**Proteome of mouse subcutaneous white adipose tissue at thermoneutrality (rows 1–364 of 8015)**

Subcutaneous white fat from adult male C57BL/6J mice housed alone at 30 °C for three weeks was sampled from gluteal, inguinal and dorsolumbar regions, and the regions are combined here. Subcutaneous fat can acquire heat-producing 'beige' adipocytes when animals are chilled, so this warm state is the baseline for that response.

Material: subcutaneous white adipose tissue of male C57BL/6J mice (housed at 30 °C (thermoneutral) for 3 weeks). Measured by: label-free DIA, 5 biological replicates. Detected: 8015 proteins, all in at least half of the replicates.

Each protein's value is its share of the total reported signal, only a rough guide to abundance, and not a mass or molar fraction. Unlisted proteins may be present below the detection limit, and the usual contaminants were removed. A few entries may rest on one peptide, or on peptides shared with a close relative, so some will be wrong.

| rank | gene | name | share (%) |
| --- | --- | --- | --- |
| 1 | Alb | Albumin | 8.1 |
| 2 | Col1a1 | Collagen alpha-1(I) chain | 4.2 |
| 3 | Hbb-b1/Hbb-b2 | Hemoglobin subunit beta-1 | 2.8 |
| 4 | Ca3 | Carbonic anhydrase 3 | 2.6 |
| 5 | Col1a2 | Collagen alpha-2(I) chain | 2.5 |
| 6 | Actb/Actg2/Acta1/… | Actin, cytoplasmic 1 | 2.5 |
| 7 | Fabp4 | Fatty acid-binding protein, adipocyte | 1.7 |
| 8 | H2ax/H2ac21/Hist1h2af/… | Histone H2AX | 1.6 |
| 9 | Apoa1 | Apolipoprotein A-I | 1.4 |
| 10 | Serpina1a/Serpina1b/Serpina1c/… | Alpha-1-antitrypsin 1-1 | 1.2 |
| 11 | Hba | Hemoglobin subunit alpha | 1 |
| 12 | H4c1 | Histone H4 | 0.95 |
| 13 | Tf | Serotransferrin | 0.74 |
| 14 | H3-5/H3c1/H3c2 | Histone H3.3C | 0.72 |
| 15 | Lum | Lumican | 0.71 |
| 16 | Ces1c/Ces1d | Carboxylesterase 1C | 0.64 |
| 17 | Dcn | Decorin | 0.64 |
| 18 | Eno1/Eno2/Eno3 | Alpha-enolase | 0.61 |
| 19 | Gapdh | Glyceraldehyde-3-phosphate dehydrogenase | 0.6 |
| 20 | Fasn | Fatty acid synthase | 0.53 |
| 21 | H2bc3 | Histone H2B type 1-B | 0.52 |
| 22 | Eef1a1/Eef1a2 | Elongation factor 1-alpha 1 | 0.51 |
| 23 | Actg2/Acta1 | Actin, gamma-enteric smooth muscle | 0.48 |
| 24 | Serpina3k/Serpina3m | Serine protease inhibitor A3K | 0.47 |
| 25 | Vim | Vimentin | 0.42 |
| 26 | Ttr | Transthyretin | 0.4 |
| 27 | Dbi | Acyl-CoA-binding protein | 0.39 |
| 28 | Serpina1d | Alpha-1-antitrypsin 1-4 | 0.37 |
| 29 | Hpx | Hemopexin | 0.37 |
| 30 | Tpm3/Tpm1/Tpm2 | Tropomyosin alpha-3 chain | 0.36 |
| 31 | Tuba3a/Tuba4a/Tuba1c/… | Tubulin alpha-3 chain | 0.36 |
| 32 | Mdh1 | Malate dehydrogenase, cytoplasmic | 0.36 |
| 33 | Atp5f1a | ATP synthase F(1) complex subunit alpha, mitochondrial | 0.36 |
| 34 | Gpd1 | Glycerol-3-phosphate dehydrogenase [NAD(+)], cytoplasmic | 0.35 |
| 35 | Ppia | Peptidyl-prolyl cis-trans isomerase A | 0.33 |
| 36 | Lgals1 | Galectin-1 | 0.31 |
| 37 | Cd36 | Platelet glycoprotein 4 | 0.31 |
| 38 | Ldha | L-lactate dehydrogenase A chain | 0.31 |
| 39 | Pzp | Pregnancy zone protein | 0.3 |
| 40 | Atp5f1b | ATP synthase F(1) complex catalytic subunit beta, mitochondrial | 0.29 |
| 41 | Serpina1e | Alpha-1-antitrypsin 1-5 | 0.29 |
| 42 | Aoc3 | Amine oxidase [copper-containing] 3 | 0.29 |
| 43 | Aldoa | Fructose-bisphosphate aldolase A | 0.28 |
| 44 | H1-2/H1-3 | Histone H1.2 | 0.28 |
| 45 | Aldh2 | Aldehyde dehydrogenase, mitochondrial | 0.28 |
| 46 | Sfn/Ywhag/Ywhae/… | 14-3-3 protein sigma | 0.28 |
| 47 | Tkt | Transketolase | 0.28 |
| 48 | Rps27a/Uba52 | Ubiquitin-ribosomal protein eS31 fusion protein | 0.27 |
| 49 | Fbn1/Fbn2 | Fibrillin-1 | 0.26 |
| 50 | Aldoc/Aldoa/Aldob | Fructose-bisphosphate aldolase C | 0.25 |
| 51 | Krt8/Prph/Vim/… | Keratin, type II cytoskeletal 8 | 0.24 |
| 52 | Ehd2 | EH domain-containing protein 2 | 0.24 |
| 53 | Acsl1 | Long-chain-fatty-acid--CoA ligase 1 | 0.24 |
| 54 | Hspa8 | Heat shock cognate 71 kDa protein | 0.24 |
| 55 | Mpz | Myelin protein P0 | 0.24 |
| 56 | Hspa1l/Hspa2/Hspa5/… | Heat shock 70 kDa protein 1-like | 0.23 |
| 57 | Anxa5 | Annexin A5 | 0.22 |
| 58 | Ces1d | Carboxylesterase 1D | 0.22 |
| 59 | Mdh2 | Malate dehydrogenase, mitochondrial | 0.22 |
| 60 | H1-4 | Histone H1.4 | 0.22 |
| 61 | Etfa | Electron transfer flavoprotein subunit alpha, mitochondrial | 0.21 |
| 62 | Sod1 | Superoxide dismutase [Cu-Zn] | 0.2 |
| 63 | Anxa2 | Annexin A2 | 0.2 |
| 64 | Prdx1 | Peroxiredoxin-1 | 0.19 |
| 65 | Pkm | Pyruvate kinase PKM | 0.19 |
| 66 | Tubb4b/Tubb5/Tubb4a | Tubulin beta-4B chain | 0.19 |
| 67 | Pc | Pyruvate carboxylase, mitochondrial | 0.19 |
| 68 | Tuba1c | Tubulin alpha-1C chain | 0.18 |
| 69 | Fabp5 | Fatty acid-binding protein 5 | 0.18 |
| 70 | Cyb5a | Cytochrome b5 | 0.18 |
| 71 | Ogn | Mimecan | 0.17 |
| 72 | Dnaaf1 | Dynein axonemal assembly factor 1 | 0.17 |
| 73 | Ftl1 | Ferritin light chain 1 | 0.17 |
| 74 | Aspn | Asporin | 0.17 |
| 75 | Kng1 | Kininogen-1 | 0.17 |
| 76 | Gstm1 | Glutathione S-transferase Mu 1 | 0.17 |
| 77 | Tpm1 | Tropomyosin alpha-1 chain | 0.16 |
| 78 | Cav1 | Caveolin-1 | 0.16 |
| 79 | Prdx4/Prdx1 | Peroxiredoxin-4 | 0.16 |
| 80 | Mcpt4 | Mast cell protease 4 | 0.16 |
| 81 | Ldhc/Ldha/Ldhb | L-lactate dehydrogenase C chain | 0.16 |
| 82 | Mgst1 | Microsomal glutathione S-transferase 1 | 0.16 |
| 83 | Txn | Thioredoxin | 0.15 |
| 84 | Hsp90aa1/Hsp90ab1 | Heat shock protein HSP 90-alpha | 0.15 |
| 85 | Crip1 | Cysteine-rich protein 1 | 0.15 |
| 86 | Ywhag | 14-3-3 protein gamma | 0.15 |
| 87 | Acly | ATP-citrate synthase | 0.15 |
| 88 | Slc25a5 | ADP/ATP translocase 2 | 0.15 |
| 89 | Hsp90ab1 | Heat shock protein HSP 90-beta | 0.15 |
| 90 | Hnrnpa1/Hnrnpa3 | Heterogeneous nuclear ribonucleoprotein A1 | 0.15 |
| 91 | S100a6 | Protein S100-A6 | 0.14 |
| 92 | Me1 | NADP-dependent malic enzyme | 0.14 |
| 93 | Etfb | Electron transfer flavoprotein subunit beta | 0.14 |
| 94 | Slc25a4/Slc25a5/Slc25a31 | ADP/ATP translocase 1 | 0.14 |
| 95 | Pgk1 | Phosphoglycerate kinase 1 | 0.13 |
| 96 | Glul | Glutamine synthetase | 0.13 |
| 97 | Mug1/Mug2 | Murinoglobulin-1 | 0.13 |
| 98 | Hnrnpa2b1 | Heterogeneous nuclear ribonucleoproteins A2/B1 | 0.13 |
| 99 | Gstm6/Gstm1/Gstm2/… | Glutathione S-transferase Mu 6 | 0.13 |
| 100 | Col5a1/Col11a1 | Collagen alpha-1(V) chain | 0.13 |
| 101 | S100a10 | Protein S100-A10 | 0.13 |
| 102 | Aco2 | Aconitate hydratase, mitochondrial | 0.13 |
| 103 | Nefl/Nefm/Nefh/… | Neurofilament light polypeptide | 0.13 |
| 104 | Pfn1 | Profilin-1 | 0.13 |
| 105 | Nme1/Nme2 | Nucleoside diphosphate kinase A | 0.13 |
| 106 | Tubb1/Tubb4b/Tubb5/… | Tubulin beta-1 chain | 0.13 |
| 107 | Anxa6 | Annexin A6 | 0.12 |
| 108 | Hsd11b1 | 11-beta-hydroxysteroid dehydrogenase 1 | 0.12 |
| 109 | Sncg | Gamma-synuclein | 0.12 |
| 110 | Tpm2 | Tropomyosin beta chain | 0.12 |
| 111 | Aldh1a7/Aldh1a1/Aldh2/… | Aldehyde dehydrogenase, cytosolic 1 | 0.12 |
| 112 | Hspa5 | Endoplasmic reticulum chaperone BiP | 0.12 |
| 113 | Ctsb | Cathepsin B | 0.12 |
| 114 | Calr | Calreticulin | 0.12 |
| 115 | Cfl1/Cfl2 | Cofilin-1 | 0.12 |
| 116 | Dpt | Dermatopontin | 0.12 |
| 117 | Tubb5/Tubb2a/Tubb2b/… | Tubulin beta-5 chain | 0.11 |
| 118 | Plin1 | Perilipin-1 | 0.11 |
| 119 | Actbl2 | Beta-actin-like protein 2 | 0.11 |
| 120 | Aldh6a1 | Methylmalonate-semialdehyde/malonate-semialdehyde dehydrogenase [acylating], mitochondrial | 0.11 |
| 121 | Prelp | Prolargin | 0.11 |
| 122 | Lamb1 | Laminin subunit beta-1 | 0.11 |
| 123 | Prdx5 | Peroxiredoxin-5, mitochondrial | 0.1 |
| 124 | Prdx6 | Peroxiredoxin-6 | 0.1 |
| 125 | Cs | Citrate synthase, mitochondrial | 0.1 |
| 126 | Cfd | Complement factor D | 0.1 |
| 127 | Col6a2 | Collagen alpha-2(VI) chain | 0.1 |
| 128 | Hadh | Hydroxyacyl-coenzyme A dehydrogenase, mitochondrial | 0.1 |
| 129 | Gstz1 | Maleylacetoacetate isomerase | 0.1 |
| 130 | Ahsg | Alpha-2-HS-glycoprotein | 0.1 |
| 131 | Rab8a/Rab10/Rab8b/… | Ras-related protein Rab-8A | 0.1 |
| 132 | Cox5a | Cytochrome c oxidase subunit 5A, mitochondrial | 0.099 |
| 133 | Tpi1 | Triosephosphate isomerase | 0.098 |
| 134 | Lipe | Hormone-sensitive lipase | 0.098 |
| 135 | Gc | Vitamin D-binding protein | 0.098 |
| 136 | Serpina1b | Alpha-1-antitrypsin 1-2 | 0.098 |
| 137 | Scp2 | Sterol carrier protein 2 | 0.098 |
| 138 | Hsp90b1/Hsp90ab1 | Endoplasmin | 0.095 |
| 139 | Hspa2/Hspa8 | Heat shock-related 70 kDa protein 2 | 0.093 |
| 140 | Fgg | Fibrinogen gamma chain | 0.092 |
| 141 | Dlat | Dihydrolipoyllysine-residue acetyltransferase component of pyruvate dehydrogenase complex, mitochondrial | 0.092 |
| 142 | Taldo1 | Transaldolase | 0.092 |
| 143 | Pdia3 | Protein disulfide-isomerase A3 | 0.091 |
| 144 | H2bc9/H2bc18/H2bc4 | Histone H2B type 1-H | 0.091 |
| 145 | Hspe1 | 10 kDa heat shock protein, mitochondrial | 0.091 |
| 146 | Acta1 | Actin, alpha skeletal muscle | 0.091 |
| 147 | Idh1/Idh2 | Isocitrate dehydrogenase [NADP] cytoplasmic | 0.091 |
| 148 | Gsn | Gelsolin | 0.09 |
| 149 | Park7 | Parkinson disease protein 7 homolog | 0.09 |
| 150 | Apoa4 | Apolipoprotein A-IV | 0.09 |
| 151 | Prph/Vim | Peripherin | 0.088 |
| 152 | C3 | Complement C3 | 0.088 |
| 153 | F13a1 | Coagulation factor XIII A chain | 0.087 |
| 154 | Acaa2 | 3-ketoacyl-CoA thiolase, mitochondrial | 0.086 |
| 155 | Ywhab | 14-3-3 protein beta/alpha | 0.086 |
| 156 | Rplp2 | Large ribosomal subunit protein P2 | 0.086 |
| 157 | Cavin1 | Caveolae-associated protein 1 | 0.085 |
| 158 | Hspd1 | 60 kDa heat shock protein, mitochondrial | 0.085 |
| 159 | Col6a1 | Collagen alpha-1(VI) chain | 0.084 |
| 160 | Mtco2 | Cytochrome c oxidase subunit 2 | 0.084 |
| 161 | Rac3/Rac1/Rac2 | Ras-related C3 botulinum toxin substrate 3 | 0.082 |
| 162 | Prdx2 | Peroxiredoxin-2 | 0.082 |
| 163 | Fgb | Fibrinogen beta chain | 0.081 |
| 164 | Pdha1 | Pyruvate dehydrogenase E1 component subunit alpha, somatic form, mitochondrial | 0.081 |
| 165 | Col5a2 | Collagen alpha-2(V) chain | 0.079 |
| 166 | Fga | Fibrinogen alpha chain | 0.078 |
| 167 | Hadhb | Trifunctional enzyme subunit beta, mitochondrial | 0.077 |
| 168 | Arhgdia | Rho GDP-dissociation inhibitor 1 | 0.077 |
| 169 | Gpx3 | Glutathione peroxidase 3 | 0.076 |
| 170 | Selenbp1/Selenbp2 | Methanethiol oxidase | 0.076 |
| 171 | Sepsecs | O-phosphoseryl-tRNA(Sec) selenium transferase | 0.075 |
| 172 | Rap1a/Rap1b | Ras-related protein Rap-1A | 0.074 |
| 173 | Cox6c | Cytochrome c oxidase subunit 6C | 0.074 |
| 174 | Mgll | Monoglyceride lipase | 0.074 |
| 175 | Ak2 | Adenylate kinase 2, mitochondrial | 0.073 |
| 176 | Adipoq | Adiponectin | 0.073 |
| 177 | Inmt | Indolethylamine N-methyltransferase | 0.073 |
| 178 | Ezr/Msn/Rdx | Ezrin | 0.073 |
| 179 | Myl6 | Myosin light polypeptide 6 | 0.073 |
| 180 | Rpsa | Small ribosomal subunit protein uS2 | 0.072 |
| 181 | Blvrb | Flavin reductase (NADPH) | 0.072 |
| 182 | Ces1e/Ces1f | Carboxylesterase 1E | 0.07 |
| 183 | Pygb/Pygl/Pygm | Glycogen phosphorylase, brain form | 0.07 |
| 184 | Decr1 | 2,4-dienoyl-CoA reductase [(3E)-enoyl-CoA-producing], mitochondrial | 0.07 |
| 185 | Hspa9 | Stress-70 protein, mitochondrial | 0.069 |
| 186 | Cox4i1 | Cytochrome c oxidase subunit 4 isoform 1, mitochondrial | 0.068 |
| 187 | Acaca | Acetyl-CoA carboxylase 1 | 0.068 |
| 188 | Ywhaz/Ywhaq/Ywhab | 14-3-3 protein zeta/delta | 0.068 |
| 189 | Pgd | 6-phosphogluconate dehydrogenase, decarboxylating | 0.068 |
| 190 | Pebp1 | Phosphatidylethanolamine-binding protein 1 | 0.068 |
| 191 | Gstp1 | Glutathione S-transferase P 1 | 0.068 |
| 192 | Rpl15 | Large ribosomal subunit protein eL15 | 0.068 |
| 193 | Pvalb | Parvalbumin alpha | 0.067 |
| 194 | Bgn | Biglycan | 0.067 |
| 195 | Ywhae | 14-3-3 protein epsilon | 0.067 |
| 196 | Col15a1 | Collagen alpha-1(XV) chain | 0.067 |
| 197 | Serpinc1 | Antithrombin-III | 0.066 |
| 198 | Ndufa4 | Cytochrome c oxidase subunit NDUFA4 | 0.066 |
| 199 | Slc25a1 | Tricarboxylate transport protein, mitochondrial | 0.066 |
| 200 | Ca2 | Carbonic anhydrase 2 | 0.065 |
| 201 | Pls1/Lcp1/Pls3 | Plastin-1 | 0.064 |
| 202 | Lmnb1/Lmnb2/Lmna | Lamin-B1 | 0.064 |
| 203 | Cox6b1 | Cytochrome c oxidase subunit 6B1 | 0.064 |
| 204 | Abcb9 | ABC-type oligopeptide transporter ABCB9 | 0.064 |
| 205 | Anxa3 | Annexin A3 | 0.064 |
| 206 | Fth1 | Ferritin heavy chain | 0.063 |
| 207 | Slc25a3 | Solute carrier family 25 member 3 | 0.063 |
| 208 | Acadm | Medium-chain specific acyl-CoA dehydrogenase, mitochondrial | 0.063 |
| 209 | Eftud2/Eef2 | 116 kDa U5 small nuclear ribonucleoprotein component | 0.062 |
| 210 | Nup85 | Nuclear pore complex protein Nup85 | 0.062 |
| 211 | Atp5pd | ATP synthase peripheral stalk subunit d, mitochondrial | 0.062 |
| 212 | Tagln2 | Transgelin-2 | 0.062 |
| 213 | Acadl | Long-chain specific acyl-CoA dehydrogenase, mitochondrial | 0.062 |
| 214 | Tuba4a | Tubulin alpha-4A chain | 0.061 |
| 215 | Nid1 | Nidogen-1 | 0.061 |
| 216 | Hist1h2af/H2ac15 | Histone H2A type 1-F | 0.06 |
| 217 | H1-5 | Histone H1.5 | 0.059 |
| 218 | Cycs | Cytochrome c, somatic | 0.059 |
| 219 | Serpina1c | Alpha-1-antitrypsin 1-3 | 0.058 |
| 220 | Prdx3 | Thioredoxin-dependent peroxide reductase, mitochondrial | 0.058 |
| 221 | Acads | Short-chain specific acyl-CoA dehydrogenase, mitochondrial | 0.058 |
| 222 | Fh | Fumarate hydratase, mitochondrial | 0.057 |
| 223 | P4hb | Protein disulfide-isomerase | 0.057 |
| 224 | Eno3 | Beta-enolase | 0.056 |
| 225 | Pgam2/Pgam1 | Phosphoglycerate mutase 2 | 0.056 |
| 226 | Serpinh1 | Serpin H1 | 0.056 |
| 227 | Myh7 | Myosin-7 | 0.056 |
| 228 | Echs1 | Enoyl-CoA hydratase, mitochondrial | 0.056 |
| 229 | H2-D1 | H-2 class I histocompatibility antigen, D-B alpha chain | 0.055 |
| 230 | Dlst | Dihydrolipoyllysine-residue succinyltransferase component of 2-oxoglutarate dehydrogenase complex, mitochondrial | 0.055 |
| 231 | H1-0 | Histone H1.0 | 0.055 |
| 232 | Pgam1 | Phosphoglycerate mutase 1 | 0.055 |
| 233 | Atp5f1d | ATP synthase F(1) complex subunit delta, mitochondrial | 0.055 |
| 234 | Ddt | D-dopachrome decarboxylase | 0.055 |
| 235 | Thrsp | Thyroid hormone-inducible hepatic protein | 0.055 |
| 236 | Hint1 | Adenosine 5'-monophosphoramidase HINT1 | 0.055 |
| 237 | Vdac3 | Non-selective voltage-gated ion channel VDAC3 | 0.055 |
| 238 | Gpi | Glucose-6-phosphate isomerase | 0.055 |
| 239 | Cavin2 | Caveolae-associated protein 2 | 0.054 |
| 240 | Acat1 | Acetyl-CoA acetyltransferase, mitochondrial | 0.054 |
| 241 | Cox7c | Cytochrome c oxidase subunit 7C, mitochondrial | 0.054 |
| 242 | Vcp | Transitional endoplasmic reticulum ATPase | 0.054 |
| 243 | Cat | Catalase | 0.054 |
| 244 | Gdi1/Gdi2 | Rab GDP dissociation inhibitor alpha | 0.054 |
| 245 | Gsta4/Gsta3 | Glutathione S-transferase A4 | 0.054 |
| 246 | Pdhb | Pyruvate dehydrogenase E1 component subunit beta, mitochondrial | 0.053 |
| 247 | Atp5mf | ATP synthase F(0) complex subunit f, mitochondrial | 0.053 |
| 248 | Ppib | Peptidyl-prolyl cis-trans isomerase B | 0.053 |
| 249 | Anxa1 | Annexin A1 | 0.053 |
| 250 | Dld | Dihydrolipoyl dehydrogenase, mitochondrial | 0.053 |
| 251 | Hmgb1 | High mobility group protein B1 | 0.053 |
| 252 | Myl1 | Myosin light chain 1/3, skeletal muscle isoform | 0.053 |
| 253 | Ighm | Immunoglobulin heavy constant mu | 0.052 |
| 254 | Igkc | Immunoglobulin kappa constant | 0.052 |
| 255 | Eci1 | Enoyl-CoA delta isomerase 1, mitochondrial | 0.052 |
| 256 | Ivd | Isovaleryl-CoA dehydrogenase, mitochondrial | 0.052 |
| 257 | Capza1/Capza2 | F-actin-capping protein subunit alpha-1 | 0.052 |
| 258 | Mgst3 | Glutathione S-transferase 3, mitochondrial | 0.052 |
| 259 | Plin4 | Perilipin-4 | 0.052 |
| 260 | Stpg1 | O(6)-methylguanine-induced apoptosis 2 | 0.052 |
| 261 | Pgm5 | Phosphoglucomutase-like protein 5 | 0.051 |
| 262 | Gnb1/Gnb2 | Guanine nucleotide-binding protein G(I)/G(S)/G(T) subunit beta-1 | 0.051 |
| 263 | Hsd17b10 | 3-hydroxyacyl-CoA dehydrogenase type-2 | 0.051 |
| 264 | Lmna | Prelamin-A/C | 0.051 |
| 265 | Rhoc/Rhoa | Rho-related GTP-binding protein RhoC | 0.051 |
| 266 | Myl11 | Myosin regulatory light chain 11 | 0.051 |
| 267 | Pcbp1 | Poly(rC)-binding protein 1 | 0.051 |
| 268 | Pgm1 | Phosphoglucomutase-1 | 0.05 |
| 269 | Cd99 | CD99 antigen | 0.05 |
| 270 | Rps3 | Small ribosomal subunit protein uS3 | 0.05 |
| 271 | Actr3 | Actin-related protein 3 | 0.05 |
| 272 | Lamc1 | Laminin subunit gamma-1 | 0.05 |
| 273 | Nme2 | Nucleoside diphosphate kinase B | 0.05 |
| 274 | Acacb/Acaca | Acetyl-CoA carboxylase 2 | 0.049 |
| 275 | Rab11b/Rab11a | Ras-related protein Rab-11B | 0.049 |
| 276 | Uqcrfs1 | Cytochrome b-c1 complex subunit Rieske, mitochondrial | 0.049 |
| 277 | Fetub | Fetuin-B | 0.048 |
| 278 | Slc27a1 | Long-chain fatty acid transport protein 1 | 0.048 |
| 279 | Bcat2 | Branched-chain-amino-acid aminotransferase, mitochondrial | 0.048 |
| 280 | Ltf | Lactotransferrin | 0.048 |
| 281 | Apoe | Apolipoprotein E | 0.048 |
| 282 | Atp5mc2 | ATP synthase F(0) complex subunit C2, mitochondrial | 0.048 |
| 283 | Mbp | Myelin basic protein | 0.047 |
| 284 | Ephb6 | Ephrin type-B receptor 6 | 0.047 |
| 285 | Idh3a | Isocitrate dehydrogenase [NAD] subunit alpha, mitochondrial | 0.047 |
| 286 | Tnnc2 | Troponin C, skeletal muscle | 0.047 |
| 287 | Rpe | Ribulose-phosphate 3-epimerase | 0.046 |
| 288 | Cpa3 | Mast cell carboxypeptidase A | 0.046 |
| 289 | Ppa1 | Inorganic pyrophosphatase | 0.046 |
| 290 | Lcp1 | Plastin-2 | 0.046 |
| 291 | Uqcrc1 | Cytochrome b-c1 complex subunit 1, mitochondrial | 0.046 |
| 292 | Hnrnpu | Heterogeneous nuclear ribonucleoprotein U | 0.046 |
| 293 | Akr1b1 | Aldo-keto reductase family 1 member B1 | 0.046 |
| 294 | Acat2 | Acetyl-CoA acetyltransferase, cytosolic | 0.046 |
| 295 | Mif | Macrophage migration inhibitory factor | 0.046 |
| 296 | Fabp1 | Fatty acid-binding protein, liver | 0.045 |
| 297 | Uqcrb | Cytochrome b-c1 complex subunit 7 | 0.045 |
| 298 | Cndp2 | Cytosolic non-specific dipeptidase | 0.045 |
| 299 | Cltc | Clathrin heavy chain 1 | 0.045 |
| 300 | Hadha | Trifunctional enzyme subunit alpha, mitochondrial | 0.045 |
| 301 | Sdhb | Succinate dehydrogenase [ubiquinone] iron-sulfur subunit, mitochondrial | 0.045 |
| 302 | Actn3/Actn4/Actn1 | Alpha-actinin-3 | 0.045 |
| 303 | Apoh | Beta-2-glycoprotein 1 | 0.045 |
| 304 | Ighg1 | Ig gamma-1 chain C region, membrane-bound form | 0.045 |
| 305 | Rpl4 | Large ribosomal subunit protein uL4 | 0.044 |
| 306 | Myh8/Myh4/Myh1/… | Myosin-8 | 0.044 |
| 307 | Por | NADPH--cytochrome P450 reductase | 0.044 |
| 308 | Aldh1l1 | Cytosolic 10-formyltetrahydrofolate dehydrogenase | 0.044 |
| 309 | Dpep1 | Dipeptidase 1 | 0.044 |
| 310 | Gpx1 | Glutathione peroxidase 1 | 0.043 |
| 311 | Psme1 | Proteasome activator complex subunit 1 | 0.043 |
| 312 | Comt | Catechol O-methyltransferase | 0.043 |
| 313 | Rab7a | Ras-related protein Rab-7a | 0.043 |
| 314 | Gpx5/Gpx3 | Epididymal secretory glutathione peroxidase | 0.043 |
| 315 | Eif5a | Eukaryotic translation initiation factor 5A-1 | 0.043 |
| 316 | H2-Q10/H2-D1/H2-K1/… | H-2 class I histocompatibility antigen, Q10 alpha chain | 0.043 |
| 317 | Rab15 | Ras-related protein Rab-15 | 0.042 |
| 318 | Ube2n | Ubiquitin-conjugating enzyme E2 N | 0.042 |
| 319 | Ran | GTP-binding nuclear protein Ran | 0.042 |
| 320 | Adh1 | Alcohol dehydrogenase 1 | 0.042 |
| 321 | Msn | Moesin | 0.042 |
| 322 | Cp | Ceruloplasmin | 0.042 |
| 323 | Phgdh | D-3-phosphoglycerate dehydrogenase | 0.041 |
| 324 | Cyb5r3 | NADH-cytochrome b5 reductase 3 | 0.041 |
| 325 | St13 | Hsc70-interacting protein | 0.041 |
| 326 | S100a4 | Protein S100-A4 | 0.041 |
| 327 | Plg | Plasminogen | 0.041 |
| 328 | Anp32a | Acidic leucine-rich nuclear phosphoprotein 32 family member A | 0.041 |
| 329 | Sod2 | Superoxide dismutase [Mn], mitochondrial | 0.041 |
| 330 | Dlg1 | Disks large homolog 1 | 0.041 |
| 331 | Vdac2 | Non-selective voltage-gated ion channel VDAC2 | 0.041 |
| 332 | Tmem109 | Voltage-gated monoatomic cation channel TMEM109 | 0.041 |
| 333 | Idh2 | Isocitrate dehydrogenase [NADP], mitochondrial | 0.041 |
| 334 | Hnrnpk | Heterogeneous nuclear ribonucleoprotein K | 0.04 |
| 335 | Rps28 | Small ribosomal subunit protein eS28 | 0.04 |
| 336 | Cotl1 | Coactosin-like protein | 0.04 |
| 337 | Rpl12 | Large ribosomal subunit protein uL11 | 0.04 |
| 338 | Sptlc2 | Serine palmitoyltransferase 2 | 0.04 |
| 339 | Psma1 | Proteasome subunit alpha type-1 | 0.04 |
| 340 | Myo1c | Unconventional myosin-Ic | 0.04 |
| 341 | Cav2 | Caveolin-2 | 0.04 |
| 342 | Fkbp2 | Peptidyl-prolyl cis-trans isomerase FKBP2 | 0.04 |
| 343 | Acsl6 | Long-chain-fatty-acid--CoA ligase 6 | 0.039 |
| 344 | Gnai2 | Guanine nucleotide-binding protein G(i) subunit alpha-2 | 0.039 |
| 345 | Hspb1 | Heat shock protein beta-1 | 0.039 |
| 346 | Tpm4 | Tropomyosin alpha-4 chain | 0.039 |
| 347 | Serpinf2 | Alpha-2-antiplasmin | 0.039 |
| 348 | Hnrnpd | Heterogeneous nuclear ribonucleoprotein D0 | 0.039 |
| 349 | Tagln3/Tagln2 | Transgelin-3 | 0.039 |
| 350 | Ywhaq | 14-3-3 protein theta | 0.039 |
| 351 | Dpysl2 | Dihydropyrimidinase-related protein 2 | 0.039 |
| 352 | Canx | Calnexin | 0.039 |
| 353 | Col14a1 | Collagen alpha-1(XIV) chain | 0.039 |
| 354 | Gdi2 | Rab GDP dissociation inhibitor beta | 0.039 |
| 355 | Rhob/Rhoc/Rhoa | Rho-related GTP-binding protein RhoB | 0.038 |
| 356 | Atox1 | Copper transport protein ATOX1 | 0.038 |
| 357 | Ephx2 | Bifunctional epoxide hydrolase 2 | 0.038 |
| 358 | Ctsd | Cathepsin D | 0.038 |
| 359 | Pdia6 | Protein disulfide-isomerase A6 | 0.038 |
| 360 | Eef1b | Elongation factor 1-beta | 0.038 |
| 361 | Sar1a/Sar1b | Small COPII coat GTPase SAR1A | 0.037 |
| 362 | Abhd5 | 1-acylglycerol-3-phosphate O-acyltransferase ABHD5 | 0.037 |
| 363 | Sptan1 | Spectrin alpha chain, non-erythrocytic 1 | 0.037 |
| 364 | Ptms | Parathymosin | 0.037 |

Collagen I, lumican and decorin rank high, reflecting the fibrous stroma of this depot. Albumin, haemoglobin and other plasma proteins are prominent, as expected for a vascular, protein-poor tissue. Enteric/skeletal actin probably comes from the thin skin muscle layer attached to subcutaneous fat.